p4hb.L (Protein disulfide-isomerase), Xenopus laevis

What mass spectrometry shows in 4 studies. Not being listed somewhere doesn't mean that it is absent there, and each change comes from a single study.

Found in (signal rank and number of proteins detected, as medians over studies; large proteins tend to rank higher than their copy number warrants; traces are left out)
  animal cap blastomeres [rank 140 of 740 (1 study)]
  oocytes [rank 390 of 5100 (1 study)]
  D11 blastomere [rank 150 of 430 (1 study)]

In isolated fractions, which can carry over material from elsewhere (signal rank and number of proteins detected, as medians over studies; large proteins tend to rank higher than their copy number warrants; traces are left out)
  egg extract, sucrose gradient fraction [rank 31 of 2000 (1 study)]